Title: Homo sapiens Sodium/calcium exchanger 2 (SLC8A2) [Q9UPR5]

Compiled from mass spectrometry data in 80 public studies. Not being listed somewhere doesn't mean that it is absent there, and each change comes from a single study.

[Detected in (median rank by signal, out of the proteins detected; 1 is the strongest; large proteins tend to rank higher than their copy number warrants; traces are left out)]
• CA1 region of hippocampus | rank 220 of 5300 (1 study)
• entorhinal cortex | rank 300 of 4800 (1 study)
• perirhinal cortex | rank 350 of 4900 (1 study)
• cerebellum | rank 320 of 3700 (5 studies, 200 to 830)
• prefrontal cortex | rank 380 of 5000 (2 studies, 290 to 470)
• temporal cortex | rank 400 of 4800 (2 studies, 380 to 420)
• meninges | rank 340 of 2400 (1 study)
• cerebral cortex | rank 540 of 5500 (5 studies, 360 to 630)
• hippocampus | rank 540 of 4100 (4 studies, 210 to 580)
• cerebellar cortex | rank 330 of 1500 (1 study)
• dentate gyrus | rank 770 of 4900 (1 study)
• brain | rank 820 of 4700 (5 studies, 200 to 2300)
• Purkinje cells | rank 800 of 3400 (1 study)
• iPSC-derived cortical neurons | rank 940 of 4600 (1 study)
• olfactory bulb | rank 810 of 3300 (1 study)
• white matter | rank 740 of 2600 (5 studies, 450 to 2300)
• frontal cortex | rank 900 of 3500 (6 studies, 400 to 1600)
• temporal lobe | rank 1000 of 3800 (1 study)
• substantia nigra | rank 1200 of 3200 (4 studies, 640 to 1500)
• middle temporal gyrus | rank 1200 of 3200 (1 study)
• cortical organoids | rank 1700 of 6100 (1 study)
• brainstem | rank 1400 of 4000 (1 study)
• motor cortex | rank 1400 of 3000 (1 study)
• dorsolateral prefrontal cortex | rank 1400 of 2800 (1 study)
• sensorimotor cortex | rank 1500 of 3200 (1 study)
• occipital cortex | rank 1800 of 3800 (1 study)
• parietal cortex | rank 1800 of 3700 (1 study)
• COR-L24 cells | rank 2800 of 8500 (1 study)
• pancreatic neuroendocrine neoplasm | rank 2500 of 7000 (1 study)
• glioblastoma tumor | rank 1900 of 3100 (1 study)
• pancreatic islets | rank 2900 of 6900 (1 study)
• medulloblastoma tumor | rank 3500 of 8300 (1 study)
• TT cells | rank 3500 of 8100 (1 study)
• hippocampal graft (Homo sapiens with Mus musculus) | rank 3500 of 7600 (1 study)
• iPSC-derived neurons | rank 3400 of 6900 (3 studies, 2500 to 4700)
• glioblastoma | rank 2800 of 4300 (2 studies, 1500 to 4000)
• induced neurons | rank 3900 of 7800 (2 studies, 3700 to 4100)
• iPSC-derived neural cells | rank 4000 of 8300 (1 study)
• medulloblastoma | rank 4000 of 7700 (2 studies, 3400 to 4500)
• SH-SY5Y cells | rank 4400 of 9000 (2 studies, 3200 to 5600)
• iPSC-derived dopaminergic neurons | rank 4400 of 8800 (1 study)
• mammary xenograft tumor (Homo sapiens with Mus musculus) | rank 4600 of 8100 (1 study)
• Merkel cell carcinoma xenograft tumor (Homo sapiens with Mus musculus) | rank 5600 of 11000 (1 study)
• lung | rank 5400 of 8800 (1 study)
• iPSC-derived neuronal cells | rank 5100 of 7600 (1 study)
• KCNR cells | rank 6100 of 8700 (1 study)

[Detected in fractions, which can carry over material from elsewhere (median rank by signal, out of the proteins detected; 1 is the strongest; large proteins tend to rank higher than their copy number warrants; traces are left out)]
• cerebral cortex, synaptoneurosomes | rank 270 of 5400 (1 study)
• angular gyrus, Sarkosyl-soluble fraction | rank 330 of 4000 (1 study)
• hippocampus, lysis buffer extract | rank 340 of 4300 (1 study)
• prefrontal cortex, large extracellular vesicles | rank 250 of 1100 (1 study)
• angular gyrus, sarkosyl-insoluble fraction | rank 910 of 7500 (1 study)
• T128 cells, cell surface | rank 580 of 2800 (1 study)
• white matter, extracellular vesicles | rank 690 of 3500 (1 study)
• hippocampus, RIPA buffer extract | rank 1100 of 4200 (1 study)

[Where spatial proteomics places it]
• plasma membrane | U2OS cells, iNeurons

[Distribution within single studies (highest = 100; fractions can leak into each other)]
• COR-L24 cells 100, TT cells 58

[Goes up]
• cortical organoids (IDMA medium) vs undifferentiated iPSCs [10-week cortical organoids differentiated from human induced pluripotent stem cells vs human induced pluripotent stem cells (UCLiOO017-A-1 line)]: quantified only in IDMA organoid (n=3)
• cortical organoids (BrainPhys medium) vs undifferentiated iPSCs [10-week cortical organoids differentiated from human induced pluripotent stem cells vs human induced pluripotent stem cells (UCLiOO017-A-1 line)]: quantified only in BrainPhys organoid (n=3)
• 14 days of differentiation (PBS) vs undifferentiated [human neural stem cells differentiated in culture for 14 days vs human neural stem cells in culture]: quantified only in PBS (n=3)
• day 2 vs day 0 of neuronal differentiation [H9 human embryonic stem cells differentiating into induced neurons by NGN2 induction]: 3.5× (n=2)
• day 4 vs day 0 of neuronal differentiation [H9 human embryonic stem cells differentiating into induced neurons by NGN2 induction]: 6× (n=2)
• day 6 vs day 0 of neuronal differentiation [H9 human embryonic stem cells differentiating into induced neurons by NGN2 induction]: 8.5× (n=2)
• day 8 vs day 0 of neuronal differentiation [H9 human embryonic stem cells differentiating into induced neurons by NGN2 induction]: 21× (n=2); this study has 2 more such comparisons
• day 7 of neuronal induction vs undifferentiated iPSCs [human iPSC-derived cells carrying doxycycline-inducible NGN2, cultured feeder-free]: quantified only in Day 7 neurons (n=3)
• day 14 of neuronal induction vs undifferentiated iPSCs [human iPSC-derived cells carrying doxycycline-inducible NGN2, cultured feeder-free]: quantified only in Day 14 neurons (n=3)
• day 3 of neuronal differentiation vs undifferentiated iPSCs [human KOLF2.1J iPSCs differentiated into neurons in culture]: 4.5× (n=5)
• day 7 of neuronal differentiation vs undifferentiated iPSCs [human KOLF2.1J iPSCs differentiated into neurons in culture]: 15× (n=5)
• day 10 of neuronal differentiation vs undifferentiated iPSCs [human KOLF2.1J iPSCs differentiated into neurons in culture]: 14× (n=5)
• day 14 of neuronal differentiation vs undifferentiated iPSCs [human KOLF2.1J iPSCs differentiated into neurons in culture]: 18× (n=5); this study has 2 more such comparisons
• day 5 vs day 0 of doxycycline-induced NGN3 differentiation [human NGN3-inducible iPSC-derived neurons (NGN3m line) differentiated in culture]: quantified only in Day 5 (n=3)
• day 5 vs day 3 of doxycycline-induced NGN3 differentiation [human NGN3-inducible iPSC-derived neurons (NGN3m line) differentiated in culture]: quantified only in Day 5 (n=3)
• day 15 of differentiation vs day 0, wild type [human LUHMES cells differentiated towards neurons in culture]: quantified only in WT day 15 (n=3)
• day 8 vs day 0 of neuronal induction, 3D culture [human ReNcell neural stem cells differentiated into neurons]: 3.7× (n=2)
• day 90 vs day 60 [intact dorsal forebrain-enriched telencephalic organoids grown from human H9 embryonic stem cells]: 1.5× (n=3)
• TA shRNA knockdown vs no knockdown, both with doxycycline for 9 days [human WaGa Merkel cell carcinoma cells]: 2.3× (n=3)
• TA shRNA knockdown vs wild type (10 days) [human WaGa Merkel cell carcinoma cells]: 2.9× (n=3)

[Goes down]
• embryoid body differentiation vs undifferentiated stem cells [embryoid bodies differentiated from human H9 embryonic stem cells vs human H9 embryonic stem cells]: 1.4× (n=3)
• SW620 vs SW480 cells [human SW620 colorectal adenocarcinoma cells vs human SW480 colorectal adenocarcinoma cells]: 2.1× (n=3)
• MS chronic inactive lesion vs control white matter [laser-microdissected formalin-fixed post-mortem human brain tissue]: 8.3× (n=3)

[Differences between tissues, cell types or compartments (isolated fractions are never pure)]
• density fraction 7 (mitochondria-enriched EVs) vs fraction 4 (endo-lysosomal-enriched EVs) [extracellular vesicles isolated by density gradient from postmortem brain tissue of individuals with Alzheimer's disease]: 1.8× lower (n=8)
• density fraction 8 vs fraction 1 [extracellular vesicles isolated by density gradient from postmortem brain tissue of individuals with Alzheimer's disease]: 3.1× lower (n=5)
• isolated cerebral vessels vs bulk cortical tissue [cortical brain tissue of healthy adult humans]: 6.9× lower (n=4)
• large EVs vs small EVs, both from non-demented controls [Homo sapiens prefrontal cortex]: 2.8× higher (n=3, technical repeats)
• white matter vs cortex in control brain [laser-microdissected formalin-fixed post-mortem human brain tissue]: 2.9× lower (n=3)

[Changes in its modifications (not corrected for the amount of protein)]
• S622 phosphorylation (Q9UPR5): 1 day vs 0 min of differentiation [human pluripotent stem cells differentiating into cerebral organoids]: 1.3× higher (n=4)
• S622 phosphorylation (Q9UPR5): 4 days vs 0 min of differentiation [human pluripotent stem cells differentiating into cerebral organoids]: 1.5× higher (n=4)